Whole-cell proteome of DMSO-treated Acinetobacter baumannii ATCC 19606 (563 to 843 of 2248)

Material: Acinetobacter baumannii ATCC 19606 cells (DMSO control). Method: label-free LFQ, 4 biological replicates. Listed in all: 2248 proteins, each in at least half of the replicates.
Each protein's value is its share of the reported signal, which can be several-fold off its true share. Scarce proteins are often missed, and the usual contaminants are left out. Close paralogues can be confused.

- grxC Glutaredoxin  340 ppm
- rimP Ribosome maturation factor RimP  340 ppm
- HMPREF0010_00297 Lactonase family protein  340 ppm
- HMPREF0010_02595 Acyl-CoA dehydrogenase, C-terminal domain protein  340 ppm
- pcnB Poly(A) polymerase I  340 ppm
- pgi Glucose-6-phosphate isomerase  330 ppm
- HMPREF0010_02384 Uncharacterized protein  330 ppm
- csy3 CRISPR-associated protein, Csy3 family  330 ppm
- HMPREF0010_03146 Oxidoreductase, aldo/keto reductase family protein  330 ppm
- HMPREF0010_00636 3-hydroxybutyrate dehydrogenase  330 ppm
- ppk1 Polyphosphate kinase  330 ppm
- HMPREF0010_02623 DUF853 domain-containing protein  330 ppm
- hisC Histidinol-phosphate aminotransferase  330 ppm
- htpX Protease HtpX  330 ppm
- rpmB 50S ribosomal protein L28  330 ppm
- ttg Toluene tolerance protein Ttg2A  330 ppm
- HMPREF0010_00687 Nucleoid-associated protein HMPREF0010_00687  330 ppm
- HMPREF0010_02513 Penicillin-binding protein, 1A family  320 ppm
- prfC Peptide chain release factor 3  320 ppm
- HMPREF0010_01936 Uncharacterized protein  320 ppm
- HMPREF0010_02777 DUF934 domain-containing protein  320 ppm
- fumC Fumarate hydratase class II  320 ppm
- ftsY Signal recognition particle receptor FtsY  320 ppm
- dnaA Chromosomal replication initiator protein DnaA  310 ppm
- HMPREF0010_01935 DsbA-like protein  310 ppm
- HMPREF0010_02681 Transglycosylase SLT domain protein  310 ppm
- HMPREF0010_03645 3-oxoacyl-(Acyl carrier protein) synthase III  310 ppm
- dapC Succinyldiaminopimelate transaminase  310 ppm
- HMPREF0010_02658 Uncharacterized protein  310 ppm
- HMPREF0010_03478 Uncharacterized protein  310 ppm
- HMPREF0010_01150 Uncharacterized protein  310 ppm
- HMPREF0010_03021 SnoaL-like polyketide cyclase  310 ppm
- HMPREF0010_02760 Antioxidant, AhpC/TSA family  310 ppm
- lipA Lipoyl synthase  310 ppm
- dcd dCTP deaminase  310 ppm
- HMPREF0010_00082 YqeY-like protein  300 ppm
- hscA Chaperone protein HscA homolog  300 ppm
- HMPREF0010_01865 CBS domain protein  300 ppm
- pyrD Dihydroorotate dehydrogenase (quinone)  300 ppm
- HMPREF0010_02854 NAD(P)H quinone oxidoreductase, PIG3 family  300 ppm
- lptE LPS-assembly lipoprotein LptE  300 ppm
- hpt Hypoxanthine phosphoribosyltransferase  300 ppm
- purU Formyltetrahydrofolate deformylase  300 ppm
- HMPREF0010_02328 Creatinase  300 ppm
- miaB tRNA-2-methylthio-N(6)-dimethylallyladenosine synthase  300 ppm
- ilvA L-threonine dehydratase  300 ppm
- rpe Ribulose-phosphate 3-epimerase  300 ppm
- mpl UDP-N-acetylmuramate--L-alanyl-gamma-D-glutamyl-meso-2,6-diaminoheptandioate ligase  300 ppm
- sdh Serine 3-dehydrogenase  300 ppm
- HMPREF0010_03374 TIGR04219 family outer membrane beta-barrel protein  300 ppm
- HMPREF0010_00296 Alcohol dehydrogenase, iron-dependent  290 ppm
- HMPREF0010_01675 Putative GTP diphosphokinase  290 ppm
- gidA tRNA uridine 5-carboxymethylaminomethyl modification enzyme MnmG  290 ppm
- infA Translation initiation factor IF-1  290 ppm
- HMPREF0010_01506 Putative 5-methyltetrahydrofolate--homocysteine methyltransferase  290 ppm
- ghrB Glyoxylate/hydroxypyruvate reductase B  290 ppm
- HMPREF0010_02741 Response regulator receiver domain protein  290 ppm
- HMPREF0010_02771 Transcriptional regulator, AraC family  290 ppm
- HMPREF0010_01719 Rhodanese-like protein  290 ppm
- bioD ATP-dependent dethiobiotin synthetase BioD  280 ppm
- thiG Thiazole synthase  280 ppm
- metZ O-succinylhomoserine sulfhydrylase  280 ppm
- zipA Cell division protein ZipA  280 ppm
- HMPREF0010_00420 Uncharacterized protein  280 ppm
- xth Exodeoxyribonuclease III  280 ppm
- HMPREF0010_02044 Universal stress protein  280 ppm
- lptD LPS-assembly protein LptD  280 ppm
- HMPREF0010_01419 Uncharacterized protein  280 ppm
- HMPREF0010_00399 Nitroreductase family protein  280 ppm
- gspG General secretion pathway protein G  280 ppm
- HMPREF0010_02769 Putative fatty acid oxidation complex subunit alpha  280 ppm
- HMPREF0010_03656 Metallo-beta-lactamase domain protein  280 ppm
- rhlB ATP-dependent RNA helicase RhlB  280 ppm
- yajC Sec translocon accessory complex subunit YajC  280 ppm
- HMPREF0010_01198 Uncharacterized protein  270 ppm
- murC UDP-N-acetylmuramate--L-alanine ligase  270 ppm
- HMPREF0010_02719 Spore protein YkvP/CgeB glycosyl transferase-like domain-containing protein  270 ppm
- HMPREF0010_00230 Putative oxygen-insensitive NAD(P)H nitroreductase  270 ppm
- cysH Putative 5-adenylylsulfate reductase, thioredoxin-independent  270 ppm
- HMPREF0010_00564 DUF262 domain-containing protein  270 ppm
- HMPREF0010_01268 LysR substrate binding domain protein  270 ppm
- crp Catabolite protein activator  270 ppm
- hisZ ATP phosphoribosyltransferase regulatory subunit  270 ppm
- HMPREF0010_02274 Endopeptidase La  270 ppm
- nuoH NADH-quinone oxidoreductase subunit H  260 ppm
- map Methionine aminopeptidase  260 ppm
- HMPREF0010_01272 Conserved TM helix  260 ppm
- HMPREF0010_01601 Uncharacterized protein  260 ppm
- HMPREF0010_01970 Probable Fe(2+)-trafficking protein  260 ppm
- alr Alanine racemase  260 ppm
- HMPREF0010_00210 Translocation and assembly module TamB C-terminal domain-containing protein  260 ppm
- pcaF Beta-ketoadipyl CoA thiolase  260 ppm
- HMPREF0010_03166 Putative glutathione S-transferase GST-6.0  260 ppm
- coaBC Coenzyme A biosynthesis bifunctional protein CoaBC  260 ppm
- hemE Uroporphyrinogen decarboxylase  260 ppm
- murD UDP-N-acetylmuramoylalanine--D-glutamate ligase  260 ppm
- HMPREF0010_02523 Pyridine nucleotide-disulfide oxidoreductase  260 ppm
- HMPREF0010_00197 ABC1 family protein  250 ppm
- HMPREF0010_02902 Acidic transcription factor A  250 ppm
- HMPREF0010_01785 Transporter, MotA/TolQ/ExbB proton channel family protein  250 ppm
- HMPREF0010_01852 HopJ type III effector protein  250 ppm
- HMPREF0010_00806 ParB-like protein  250 ppm
- ppx Exopolyphosphatase  250 ppm
- rlmL Ribosomal RNA large subunit methyltransferase K/L  250 ppm
- HMPREF0010_02347 Acyl-CoA dehydrogenase, C-terminal domain protein  250 ppm
- HMPREF0010_03278 Glycosyltransferase, group 1 family protein  250 ppm
- HMPREF0010_03370 Peptidyl-prolyl cis-trans isomerase  250 ppm
- pyrF Orotidine 5-phosphate decarboxylase  250 ppm
- uup ABC transporter, ATP-binding protein  250 ppm
- HMPREF0010_03485 Transporter  250 ppm
- ribE Riboflavin synthase, alpha subunit  250 ppm
- folP Dihydropteroate synthase  250 ppm
- parE DNA topoisomerase 4 subunit B  250 ppm
- HMPREF0010_02273 LysR substrate binding domain protein  240 ppm
- dapF Diaminopimelate epimerase  240 ppm
- fabZ 3-hydroxyacyl-[acyl-carrier-protein] dehydratase FabZ  240 ppm
- HMPREF0010_02260 Putative signal peptide peptidase SppA, 36K type  240 ppm
- HMPREF0010_02245 Oxidoreductase NAD-binding domain protein  240 ppm
- HMPREF0010_02060 Uncharacterized protein  240 ppm
- ubiG Ubiquinone biosynthesis O-methyltransferase  240 ppm
- HMPREF0010_01377 Acyltransferase  240 ppm
- HMPREF0010_03285 Bacterial transferase hexapeptide repeat protein  240 ppm
- lgt Phosphatidylglycerol--prolipoprotein diacylglyceryl transferase  240 ppm
- HMPREF0010_02847 Outer membrane protein transport protein, Ompp1/FadL/TodX family  240 ppm
- HMPREF0010_01005 AMP-binding enzyme  240 ppm
- lepB Signal peptidase I  240 ppm
- fmt Methionyl-tRNA formyltransferase  240 ppm
- fpr Ferredoxin--NADP(+) reductase  240 ppm
- lysA Diaminopimelate decarboxylase  240 ppm
- HMPREF0010_03274 UDP-glucose 6-dehydrogenase  240 ppm
- tgt Queuine tRNA-ribosyltransferase  240 ppm
- argC N-acetyl-gamma-glutamyl-phosphate reductase  240 ppm
- dxs 1-deoxy-D-xylulose-5-phosphate synthase  230 ppm
- HMPREF0010_02797 Sel1 repeat protein  230 ppm
- HMPREF0010_01239 Sel1 repeat protein  230 ppm
- hYR Glutathione peroxidase  230 ppm
- HMPREF0010_02533 Putative endoribonuclease L-PSP  230 ppm
- cstA Carbon starvation protein A  230 ppm
- prfA Peptide chain release factor 1  230 ppm
- HMPREF0010_02803 Uncharacterized protein  230 ppm
- prfB Peptide chain release factor 2  230 ppm
- HMPREF0010_02439 Isochorismatase family protein  230 ppm
- HMPREF0010_03123 Zinc ribbon domain-containing protein  230 ppm
- HMPREF0010_00888 Glutathione S-transferase, N-terminal domain protein  230 ppm
- cmk Cytidylate kinase  230 ppm
- HMPREF0010_00769 Peptidase family M3  230 ppm
- rsfS Ribosomal silencing factor RsfS  220 ppm
- gloA Lactoylglutathione lyase  220 ppm
- ksgA Ribosomal RNA small subunit methyltransferase A  220 ppm
- HMPREF0010_00386 Uncharacterized protein  220 ppm
- gspD General secretion pathway protein D  220 ppm
- HMPREF0010_02200 Outer membrane lipoprotein Blc  220 ppm
- lptB Lipopolysaccharide ABC transporter, ATP-binding protein LptB  220 ppm
- HMPREF0010_02090 Oxidoreductase alpha (Molybdopterin) subunit  220 ppm
- HMPREF0010_00872 Helicase ATP-binding domain-containing protein  220 ppm
- HMPREF0010_03280 Uncharacterized protein  220 ppm
- kdsD Arabinose 5-phosphate isomerase  220 ppm
- xerC Tyrosine recombinase XerC  220 ppm
- hisG ATP phosphoribosyltransferase  210 ppm
- HMPREF0010_00178 Putative phosphoenolpyruvate synthase regulatory protein  210 ppm
- HMPREF0010_01991 Response regulator receiver domain protein  210 ppm
- HMPREF0010_01666 Phosphocarrier, HPr family  210 ppm
- HMPREF0010_02815 Entericidin EcnA/B family protein  210 ppm
- HMPREF0010_03001 Type III restriction enzyme, res subunit  210 ppm
- HMPREF0010_03212 Lipoprotein  210 ppm
- mfd Transcription-repair-coupling factor  210 ppm
- HMPREF0010_00409 TonB-dependent siderophore receptor  210 ppm
- HMPREF0010_01324 HAD hydrolase, family IA, variant 1  210 ppm
- tpiA Triosephosphate isomerase  210 ppm
- HMPREF0010_01810 Endonuclease/exonuclease/phosphatase family protein  210 ppm
- sspB Stringent starvation protein B  210 ppm
- add Adenine deaminase  210 ppm
- HMPREF0010_03013 TPR_REGION domain-containing protein  210 ppm
- ftsA Cell division protein FtsA  210 ppm
- HMPREF0010_01664 Long-chain-fatty-acid--CoA ligase  210 ppm
- HMPREF0010_01457 Homocysteine S-methyltransferase  210 ppm
- dapE Succinyl-diaminopimelate desuccinylase  210 ppm
- HMPREF0010_00432 Internalin  210 ppm
- HMPREF0010_01543 Transcriptional regulator, LysR family  200 ppm
- HMPREF0010_00798 Hydrolase, TatD family  200 ppm
- HMPREF0010_00911 Putative aminotransferase AlaT  200 ppm
- HMPREF0010_00333 Putative UDP-glucose 4-epimerase  200 ppm
- rep ATP-dependent DNA helicase Rep  200 ppm
- astA Arginine N-succinyltransferase  200 ppm
- proB Glutamate 5-kinase  200 ppm
- HMPREF0010_03413 Uncharacterized protein  200 ppm
- HMPREF0010_02051 RNA-binding protein, YhbY family  200 ppm
- kdsC 3-deoxy-D-manno-octulosonate 8-phosphate phosphatase KdsC  200 ppm
- betB NAD/NADP-dependent betaine aldehyde dehydrogenase  200 ppm
- nudC NAD(+) diphosphatase  200 ppm
- HMPREF0010_00070 Putative NAD(P)H nitroreductase  200 ppm
- rlmJ Ribosomal RNA large subunit methyltransferase J  200 ppm
- HMPREF0010_01794 Uncharacterized protein  200 ppm
- psd Phosphatidylserine decarboxylase proenzyme  200 ppm
- gidB Ribosomal RNA small subunit methyltransferase G  190 ppm
- uvrB UvrABC system protein B  190 ppm
- HMPREF0010_01964 Uncharacterized protein  190 ppm
- HMPREF0010_00289 MaoC-like protein  190 ppm
- gatC Aspartyl/glutamyl-tRNA(Asn/Gln) amidotransferase subunit C  190 ppm
- pilF Type IV pilus biogenesis/stability protein PilW  190 ppm
- HMPREF0010_02096 Tim44 domain-containing protein  190 ppm
- HMPREF0010_01854 S-(Hydroxymethyl)glutathione synthase  190 ppm
- HMPREF0010_02947 Putative 2-polyprenyl-6-methoxyphenol 4-hydroxylase  190 ppm
- astE Succinylglutamate desuccinylase  190 ppm
- lptA Lipopolysaccharide export system protein LptA  190 ppm
- dnaE DNA polymerase III subunit alpha  190 ppm
- soj Sporulation initiation inhibitor protein Soj  190 ppm
- gshA Glutamate--cysteine ligase  190 ppm
- dhaT 1,3-propanediol dehydrogenase  190 ppm
- ntrC DNA-binding transcriptional regulator NtrC  190 ppm
- HMPREF0010_01519 Hydrolase, alpha/beta domain protein  190 ppm
- HMPREF0010_03292 Peptidyl-prolyl cis-trans isomerase  190 ppm
- HMPREF0010_00086 DUF815 domain-containing protein  180 ppm
- HMPREF0010_03353 Putative phosphoglycolate phosphatase, bacterial  180 ppm
- HMPREF0010_01540 Uncharacterized protein  180 ppm
- rng Ribonuclease G  180 ppm
- HMPREF0010_00408 Kinase, PfkB family  180 ppm
- ispB Octaprenyl pyrophosphate synthetase  180 ppm
- HMPREF0010_01315 Sua5/YciO/YrdC/YwlC family protein  180 ppm
- HMPREF0010_03276 Bacterial sugar transferase  180 ppm
- HMPREF0010_01283 Iron-sulfur cluster carrier protein  180 ppm
- trpC Indole-3-glycerol phosphate synthase  180 ppm
- queF NADPH-dependent 7-cyano-7-deazaguanine reductase  180 ppm
- murB UDP-N-acetylenolpyruvoylglucosamine reductase  180 ppm
- HMPREF0010_00697 Histidine triad domain protein  180 ppm
- trmA tRNA/tmRNA (uracil-C(5))-methyltransferase  180 ppm
- coaD Phosphopantetheine adenylyltransferase  180 ppm
- nagZ Beta-hexosaminidase  180 ppm
- nadC Nicotinate-nucleotide diphosphorylase (Carboxylating)  180 ppm
- HMPREF0010_02834 Intracellular protease, PfpI family  180 ppm
- prpF Putative AcnD-accessory protein PrpF  180 ppm
- HMPREF0010_02160 Antioxidant, AhpC/TSA family  180 ppm
- murF UDP-N-acetylmuramoyl-tripeptide--D-alanyl-D-alanine ligase  180 ppm
- HMPREF0010_02121 Uncharacterized protein  180 ppm
- HMPREF0010_03101 Uncharacterized protein  180 ppm
- HMPREF0010_03203 Pirin family protein  180 ppm
- trpE Anthranilate synthase component 1  180 ppm
- paaK Phenylacetate-CoA oxygenase/reductase, PaaK subunit  170 ppm
- HMPREF0010_00823 Uncharacterized protein  170 ppm
- gcvH Glycine cleavage system H protein  170 ppm
- HMPREF0010_02236 Adenylate cyclase  170 ppm
- HMPREF0010_01789 Aldehyde dehydrogenase  170 ppm
- folE GTP cyclohydrolase 1  170 ppm
- HMPREF0010_00966 Glutathione S-transferase, C-terminal domain protein  170 ppm
- thyA Thymidylate synthase  170 ppm
- HMPREF0010_01665 Uncharacterized protein  170 ppm
- HMPREF0010_00108 Transcriptional regulator, TetR family  170 ppm
- atpB ATP synthase subunit a  170 ppm
- rpoZ DNA-directed RNA polymerase subunit omega  170 ppm
- HMPREF0010_00926 Amidohydrolase family protein  170 ppm
- HMPREF0010_03719 Uncharacterized protein  170 ppm
- yeaZ Universal bacterial protein YeaZ  170 ppm
- HMPREF0010_00737 ABC1 family protein  170 ppm
- HMPREF0010_01888 Uncharacterized protein  170 ppm
- HMPREF0010_02454 ATPase_AAA_core domain-containing protein  170 ppm
- HMPREF0010_02833 Uncharacterized protein  170 ppm
- HMPREF0010_03484 ANK_REP_REGION domain-containing protein  170 ppm
- HMPREF0010_02223 Peptidase, M61 family  170 ppm
- aat Leucyl/phenylalanyl-tRNA--protein transferase  170 ppm
- nadB L-aspartate oxidase  170 ppm
- hisF Imidazole glycerol phosphate synthase subunit HisF  170 ppm
- HMPREF0010_02326 Aminopeptidase  170 ppm
- HMPREF0010_01406 Uncharacterized protein  170 ppm
- rraA 4-hydroxy-4-methyl-2-oxoglutarate aldolase  170 ppm
- HMPREF0010_01064 AB hydrolase-1 domain-containing protein  170 ppm
- HMPREF0010_00052 Acyl-CoA dehydrogenase, C-terminal domain protein  170 ppm
- hslO 33 kDa chaperonin  170 ppm
- HMPREF0010_01078 3-hydroxy-acyl-CoA dehydrogenase  170 ppm
- pdxJ Pyridoxine 5-phosphate synthase  170 ppm
- HMPREF0010_03399 GroES-like protein  170 ppm
- minC Probable septum site-determining protein MinC  160 ppm
- HMPREF0010_02944 Uncharacterized protein  160 ppm
- HMPREF0010_03544 Aminopyrimidine aminohydrolase  160 ppm
- HMPREF0010_01725 TPR_21 domain-containing protein  160 ppm
- lpxD UDP-3-O-acylglucosamine N-acyltransferase  160 ppm
- ligA DNA ligase  160 ppm
- HMPREF0010_02701 YCII domain-containing protein  160 ppm
- HMPREF0010_02246 Stearoyl-CoA 9-desaturase  160 ppm
- HMPREF0010_02225 Pseudouridine synthase  160 ppm
- pdxB Erythronate-4-phosphate dehydrogenase  160 ppm
- mnmE tRNA modification GTPase MnmE  160 ppm